Title: Krt31 – Keratin, type I cuticular Ha1 in Mus musculus

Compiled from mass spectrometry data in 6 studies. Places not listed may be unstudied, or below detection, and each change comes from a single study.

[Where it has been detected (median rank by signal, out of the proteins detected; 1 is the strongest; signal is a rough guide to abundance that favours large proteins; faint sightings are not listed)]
- forepaw [#720 of 3500 (1 study)]
- skin [#970 of 5400 (2 studies, 670 to 1300)]
- saliva [#1200 of 2700 (1 study)]

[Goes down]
- imiquimod with vehicle gel vs vehicle gel only, in back skin of adult mice: quantified only in vehicle control (n=6)

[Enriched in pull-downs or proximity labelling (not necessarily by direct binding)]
- Advillin-Cre TurboID vs Cre-negative control, both given biotin water, in streptavidin pull-downs from plantar paw skin of adult mice fed biotin water: quantified only in TurboID peripheral terminals (n=9)